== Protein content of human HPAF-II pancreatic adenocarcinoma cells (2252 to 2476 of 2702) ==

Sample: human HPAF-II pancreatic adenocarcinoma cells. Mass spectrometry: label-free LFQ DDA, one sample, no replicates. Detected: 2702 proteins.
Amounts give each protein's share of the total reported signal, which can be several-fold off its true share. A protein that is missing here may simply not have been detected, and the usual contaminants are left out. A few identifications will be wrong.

* GPI-anchor transamidase component PIGS (PIGS) [18 ppm]
* Coronin-2A (CORO2A) [18 ppm]
* U3 small nucleolar RNA-associated protein 18 homolog (UTP18) [18 ppm]
* NADH dehydrogenase [ubiquinone] 1 alpha subcomplex subunit 2 (NDUFA2) [18 ppm]
* AN1-type zinc finger protein 5 (ZFAND5) [18 ppm]
* Endoplasmic reticulum lectin 1 (ERLEC1) [18 ppm]
* Protein YIPF4 (YIPF4) [18 ppm]
* Multidrug resistance-associated protein 1 (ABCC1) [18 ppm]
* EH domain-binding protein 1 (EHBP1) [18 ppm]
* RNA cytidine acetyltransferase (NAT10) [18 ppm]
* E3 ubiquitin-protein ligase RNF126 (RNF126) [18 ppm]
* E3 ubiquitin-protein ligase RBX1 (RBX1) [18 ppm]
* Rab GTPase-activating protein 1 (RABGAP1) [18 ppm]
* Nucleolar protein 11 (NOL11) [18 ppm]
* NADH dehydrogenase [ubiquinone] 1 alpha subcomplex subunit 9, mitochondrial (NDUFA9) [18 ppm]
* GTP:AMP phosphotransferase AK3, mitochondrial (AK3) [18 ppm]
* Flotillin-2 (FLOT2) [18 ppm]
* ATP-dependent DNA/RNA helicase DHX36 (DHX36) [18 ppm]
* UBX domain-containing protein 7 (UBXN7) [18 ppm]
* 7SK snRNA methylphosphate capping enzyme (MEPCE) [18 ppm]
* Small ribosomal subunit protein mS25 (MRPS25) [17 ppm]
* Protein LSM14 homolog B (LSM14B) [17 ppm]
* Polyunsaturated fatty acid 5-lipoxygenase (ALOX5) [17 ppm]
* 1-acyl-sn-glycerol-3-phosphate acyltransferase epsilon (AGPAT5) [17 ppm]
* ADP-ribosylation factor-like protein 3 (ARL3) [17 ppm]
* Striatin-4 (STRN4) [17 ppm]
* 3'-5' exoribonuclease 1 (ERI1) [17 ppm]
* Gamma-soluble NSF attachment protein (NAPG) [17 ppm]
* Exocyst complex component 8 (EXOC8) [17 ppm]
* Oxaloacetate tautomerase FAHD2A, mitochondrial (FAHD2A/FAHD2B) [17 ppm]
* 3'-5' exoribonuclease HELZ2 (HELZ2) [17 ppm]
* Long-chain fatty acid transport protein 2 (SLC27A2) [17 ppm]
* Metaxin-1 (MTX1) [17 ppm]
* Large ribosomal subunit protein bL19m (MRPL19) [17 ppm]
* Kinesin-like protein KIF2A (KIF2A) [17 ppm]
* DNA repair protein XRCC4 (XRCC4) [17 ppm]
* tRNA N6-adenosine threonylcarbamoyltransferase (OSGEP) [17 ppm]
* Protein IWS1 homolog (IWS1) [17 ppm]
* Polymerase delta-interacting protein 3 (POLDIP3) [17 ppm]
* Ribosomal protein S6 kinase alpha-4 (RPS6KA4) [17 ppm]
* Queuosine 5'-phosphate N-glycosylase/hydrolase (QNG1) [17 ppm]
* Oxysterol-binding protein-related protein 8 (OSBPL8) [17 ppm]
* Small ribosomal subunit protein uS2m (MRPS2) [17 ppm]
* Cyclin-dependent kinase 5 (CDK5) [17 ppm]
* DDB1- and CUL4-associated factor 13 (DCAF13) [17 ppm]
* Acetoacetyl-CoA synthetase (AACS) [17 ppm]
* Carbohydrate sulfotransferase 4 (CHST4) [17 ppm]
* THO complex subunit 6 (THOC6) [17 ppm]
* E3 ubiquitin-protein ligase TRIM56 (TRIM56) [17 ppm]
* Serine/threonine-protein phosphatase 4 regulatory subunit 1 (PPP4R1) [17 ppm]
* Protein O-glucosyltransferase 3 (POGLUT3) [17 ppm]
* Haloacid dehalogenase-like hydrolase domain-containing protein 2 (HDHD2) [17 ppm]
* Exosome complex component CSL4 (EXOSC1) [17 ppm]
* Erbin (ERBIN) [17 ppm]
* Guanylate-binding protein 2 (GBP2) [17 ppm]
* Ubiquitin conjugation factor E4 A (UBE4A) [17 ppm]
* Replication termination factor 2 (RTF2) [17 ppm]
* Sarcolemmal membrane-associated protein (SLMAP) [17 ppm]
* Clustered mitochondria homolog (CLUH) [17 ppm]
* NADH dehydrogenase [ubiquinone] 1 beta subcomplex subunit 9 (NDUFB9) [16 ppm]
* Ribosomal protein S6 kinase alpha-3 (RPS6KA3) [16 ppm]
* Endoplasmic reticulum-Golgi intermediate compartment protein 3 (ERGIC3) [16 ppm]
* Interferon regulatory factor 9 (IRF9) [16 ppm]
* Zinc finger CCCH domain-containing protein 4 (ZC3H4) [16 ppm]
* Rho GTPase-activating protein 29 (ARHGAP29) [16 ppm]
* Ribosomal RNA processing protein 1 homolog B (RRP1B) [16 ppm]
* Protein transport protein Sec23B (SEC23B) [16 ppm]
* Dolichol-phosphate mannosyltransferase subunit 1 (DPM1) [16 ppm]
* Putative phospholipase B-like 2 (PLBD2) [16 ppm]
* Cullin-1 (CUL1) [16 ppm]
* Scaffold attachment factor B2 (SAFB2) [16 ppm]
* Exportin-5 (XPO5) [16 ppm]
* Signal recognition particle 19 kDa protein (SRP19) [16 ppm]
* Serine/threonine-protein kinase TAO3 (TAOK3) [16 ppm]
* Protein pelota homolog (PELO) [16 ppm]
* Bcl-2-like protein 15 (BCL2L15) [16 ppm]
* cAMP-dependent protein kinase inhibitor beta (PKIB) [16 ppm]
* Protein FAM98A (FAM98A) [16 ppm]
* Protein phosphatase 1B (PPM1B) [16 ppm]
* Glutaredoxin-related protein 5, mitochondrial (GLRX5) [16 ppm]
* NPC intracellular cholesterol transporter 1 (NPC1) [16 ppm]
* Pyruvate carboxylase, mitochondrial (PC) [16 ppm]
* Oxidized purine nucleoside triphosphate hydrolase (NUDT1) [16 ppm]
* Corrinoid adenosyltransferase MMAB (MMAB) [16 ppm]
* Protein SCO2 homolog, mitochondrial (SCO2) [16 ppm]
* AP-2 complex subunit alpha-2 (AP2A2) [16 ppm]
* Phosphatidate cytidylyltransferase 2 (CDS2) [16 ppm]
* U4/U6 small nuclear ribonucleoprotein Prp31 (PRPF31) [16 ppm]
* Nucleoredoxin (NXN) [16 ppm]
* Cytoplasmic aconitate hydratase (ACO1) [16 ppm]
* Small ribosomal subunit protein bS16m (MRPS16) [16 ppm]
* Oxysterol-binding protein-related protein 9 (OSBPL9) [16 ppm]
* Pleckstrin homology-like domain family A member 1 (PHLDA1) [16 ppm]
* Golgi-specific brefeldin A-resistance guanine nucleotide exchange factor 1 (GBF1) [16 ppm]
* Glutaryl-CoA dehydrogenase, mitochondrial (GCDH) [16 ppm]
* DNA mismatch repair protein Msh6 (MSH6) [16 ppm]
* E3 ubiquitin-protein ligase RING2 (RNF2) [15 ppm]
* DNA polymerase delta catalytic subunit (POLD1) [15 ppm]
* Core-binding factor subunit beta (CBFB) [15 ppm]
* Ras-related protein Rab-13 (RAB13) [15 ppm]
* Superkiller complex protein 3 (SKIC3) [15 ppm]
* Agrin (AGRN) [15 ppm]
* PSME3-interacting protein (PSME3IP1) [15 ppm]
* Large ribosomal subunit protein mL45 (MRPL45) [15 ppm]
* Putative lipid scramblase CLPTM1 (CLPTM1) [15 ppm]
* Exocyst complex component 1 (EXOC1) [15 ppm]
* Deoxyribose-phosphate aldolase (DERA) [15 ppm]
* Large ribosomal subunit protein uL29m (MRPL47) [15 ppm]
* WD repeat-containing protein 3 (WDR3) [15 ppm]
* Large ribosomal subunit protein bL28m (MRPL28) [15 ppm]
* Beta/gamma crystallin domain-containing protein 1 (CRYBG1) [15 ppm]
* Nuclear pore complex protein Nup85 (NUP85) [15 ppm]
* Translation initiation factor eIF2B subunit epsilon (EIF2B5) [15 ppm]
* Chromosome-associated kinesin KIF4A (KIF4A/KIF4B) [15 ppm]
* FLYWCH family member 2 (FLYWCH2) [15 ppm]
* General transcription factor IIE subunit 1 (GTF2E1) [15 ppm]
* Monofunctional C1-tetrahydrofolate synthase, mitochondrial (MTHFD1L) [15 ppm]
* Ethanolamine-phosphate cytidylyltransferase (PCYT2) [15 ppm]
* THO complex subunit 2 (THOC2) [15 ppm]
* Large ribosomal subunit protein mL50 (MRPL50) [15 ppm]
* Signal transducer and activator of transcription 2 (STAT2) [15 ppm]
* DCC-interacting protein 13-alpha (APPL1) [15 ppm]
* NADH dehydrogenase [ubiquinone] 1 alpha subcomplex subunit 10, mitochondrial (NDUFA10) [15 ppm]
* Inner nuclear membrane protein Man1 (LEMD3) [15 ppm]
* Cytosolic iron-sulfur assembly component 2B (CIAO2B) [15 ppm]
* Adenosine 3'-phospho 5'-phosphosulfate transporter 1 (SLC35B2) [15 ppm]
* MKI67 FHA domain-interacting nucleolar phosphoprotein (NIFK) [15 ppm]
* Regulator of microtubule dynamics protein 3 (RMDN3) [15 ppm]
* RNA-binding protein with multiple splicing (RBPMS) [15 ppm]
* NADH dehydrogenase [ubiquinone] iron-sulfur protein 2, mitochondrial (NDUFS2) [15 ppm]
* BAG family molecular chaperone regulator 3 (BAG3) [15 ppm]
* Nucleolar protein 6 (NOL6) [15 ppm]
* Grancalcin (GCA) [15 ppm]
* COX assembly mitochondrial protein 2 homolog (CMC2) [15 ppm]
* La-related protein 7 (LARP7) [15 ppm]
* Complex III assembly factor LYRM7 (LYRM7) [15 ppm]
* Acylglycerol kinase, mitochondrial (AGK) [14 ppm]
* ATP-dependent clpX-like chaperone, mitochondrial (CLPX) [14 ppm]
* 1,25-dihydroxyvitamin D(3) 24-hydroxylase, mitochondrial (CYP24A1) [14 ppm]
* Serine/threonine-protein phosphatase 2A 56 kDa regulatory subunit epsilon isoform (PPP2R5E) [14 ppm]
* Transcription elongation factor SPT6 (SUPT6H) [14 ppm]
* Serum paraoxonase/lactonase 3 (PON3) [14 ppm]
* Guanine nucleotide-exchange factor SEC12 (PREB) [14 ppm]
* Chloride channel CLIC-like protein 1 (CLCC1) [14 ppm]
* Vacuolar protein sorting-associated protein 37B (VPS37B) [14 ppm]
* Gamma-glutamyl hydrolase (GGH) [14 ppm]
* E3 ubiquitin-protein ligase RNF114 (RNF114) [14 ppm]
* Pseudouridylate synthase 1 homolog (PUS1) [14 ppm]
* EH domain-binding protein 1-like protein 1 (EHBP1L1) [14 ppm]
* Tight junction protein ZO-3 (TJP3) [14 ppm]
* Rho guanine nucleotide exchange factor TIAM1 (TIAM1) [14 ppm]
* SCY1-like protein 2 (SCYL2) [14 ppm]
* Dynein axonemal assembly factor 5 (DNAAF5) [14 ppm]
* L-xylulose reductase (DCXR) [14 ppm]
* Exocyst complex component 5 (EXOC5) [14 ppm]
* CCR4-NOT transcription complex subunit 9 (CNOT9) [14 ppm]
* Centrosomal protein of 170 kDa (CEP170) [14 ppm]
* Protein O-GlcNAcase (OGA) [14 ppm]
* Guanine nucleotide-binding protein subunit alpha-11 (GNA11) [14 ppm]
* Death-inducer obliterator 1 (DIDO1) [14 ppm]
* D-aminoacyl-tRNA deacylase 1 (DTD1) [14 ppm]
* AP-1 complex subunit gamma-like 2 (AP1G2) [14 ppm]
* Large ribosomal subunit protein mL46 (MRPL46) [14 ppm]
* Vesicle transport through interaction with t-SNAREs homolog 1B (VTI1B) [14 ppm]
* Rac GTPase-activating protein 1 (RACGAP1) [14 ppm]
* Tensin-3 (TNS3) [14 ppm]
* Activating signal cointegrator 1 complex subunit 3 (ASCC3) [14 ppm]
* F-actin-uncapping protein LRRC16A (CARMIL1) [14 ppm]
* Epiplakin (EPPK1) [13 ppm]
* Prostate stem cell antigen (PSCA) [13 ppm]
* CDKN2A-interacting protein (CDKN2AIP) [13 ppm]
* Complement factor B (CFB) [13 ppm]
* Nucleobindin-2 (NUCB2) [13 ppm]
* Large ribosomal subunit protein mL38 (MRPL38) [13 ppm]
* Kinesin-like protein KIF21A (KIF21A) [13 ppm]
* Phosphopantothenate--cysteine ligase (PPCS) [13 ppm]
* GPI-anchor transamidase (PIGK) [13 ppm]
* Dedicator of cytokinesis protein 7 (DOCK7) [13 ppm]
* Parafibromin (CDC73) [13 ppm]
* Ras-related protein Rab-5B (RAB5B) [13 ppm]
* Disks large-associated protein 4 (DLGAP4) [13 ppm]
* pre-mRNA 3' end processing protein WDR33 (WDR33) [13 ppm]
* Gigaxonin (GAN) [13 ppm]
* FK506-binding protein 15 (FKBP15) [13 ppm]
* 2'-5'-oligoadenylate synthase 2 (OAS2) [13 ppm]
* RNA-binding protein 26 (RBM26) [13 ppm]
* Histidine--tRNA ligase, mitochondrial (HARS2) [13 ppm]
* Peroxiredoxin-like 2A (PRXL2A) [13 ppm]
* Glycogenin-1 (GYG1) [13 ppm]
* Something about silencing protein 10 (UTP3) [13 ppm]
* Inactive tyrosine-protein kinase PRAG1 (PRAG1) [13 ppm]
* Calcium/calmodulin-dependent protein kinase type II subunit gamma (CAMK2G) [13 ppm]
* GTP-binding protein 1 (GTPBP1) [13 ppm]
* U3 small nucleolar RNA-associated protein 15 homolog (UTP15) [13 ppm]
* Protein KRI1 homolog (KRI1) [13 ppm]
* TRAF-type zinc finger domain-containing protein 1 (TRAFD1) [13 ppm]
* E3 ubiquitin-protein ligase BRE1A (RNF20) [13 ppm]
* Deoxyhypusine synthase (DHPS) [13 ppm]
* UV excision repair protein RAD23 homolog A (RAD23A) [13 ppm]
* RRP15-like protein (RRP15) [13 ppm]
* Glycerol-3-phosphate dehydrogenase 1-like protein (GPD1L) [13 ppm]
* Transmembrane protein 87B (TMEM87B) [13 ppm]
* Ubiquitin-conjugating enzyme E2 G1 (UBE2G1) [13 ppm]
* Glutathione peroxidase 2 (GPX2) [13 ppm]
* Sphingosine-1-phosphate phosphatase 1 (SGPP1) [13 ppm]
* Glomulin (GLMN) [12 ppm]
* Lipoamide acyltransferase component of branched-chain alpha-keto acid dehydrogenase complex, mitochondrial (DBT) [12 ppm]
* [Pyruvate dehydrogenase [acetyl-transferring]]-phosphatase 1, mitochondrial (PDP1) [12 ppm]
* Ubiquilin-2 (UBQLN2) [12 ppm]
* 28S rRNA (cytosine-C(5))-methyltransferase (NSUN5) [12 ppm]
* NF-X1-type zinc finger protein NFXL1 (NFXL1) [12 ppm]
* Probable ATP-dependent RNA helicase DDX47 (DDX47) [12 ppm]
* Ras-related protein R-Ras2 (RRAS2) [12 ppm]
* Cleavage and polyadenylation specificity factor subunit 1 (CPSF1) [12 ppm]
* Zinc finger CCCH domain-containing protein 18 (ZC3H18) [12 ppm]
* Synaptotagmin-like protein 1 (SYTL1) [12 ppm]
* Serine/threonine-protein phosphatase 1 regulatory subunit 10 (PPP1R10) [12 ppm]
* RNA-binding protein 7 (RBM7) [12 ppm]
* Periphilin-1 (PPHLN1) [12 ppm]
* E3 ubiquitin-protein ligase KCMF1 (KCMF1) [12 ppm]
* YTH domain-containing protein 1 (YTHDC1) [12 ppm]
* Intraflagellar transport protein 27 homolog (IFT27) [12 ppm]
* 5'(3')-deoxyribonucleotidase, cytosolic type (NT5C) [12 ppm]
* Cyclin-K (CCNK) [12 ppm]
* Lymphocyte antigen 75 (LY75) [12 ppm]